== LOC100812757, Fibronectin type III-like domain-containing protein, Glycine max [I1LVZ8] ==

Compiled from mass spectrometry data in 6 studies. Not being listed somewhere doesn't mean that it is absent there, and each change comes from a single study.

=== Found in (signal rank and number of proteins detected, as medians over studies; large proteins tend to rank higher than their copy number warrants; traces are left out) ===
• root; no. 390 of 5500 (1 study)
• radicle; no. 610 of 3100 (1 study)
• alternative protein food; no. 850 of 4300 (1 study)
• seed; no. 1100 of 3500 (1 study)
• tofu; no. 860 of 1300 (1 study)
• leaf; no. 2000 of 7200 (1 study)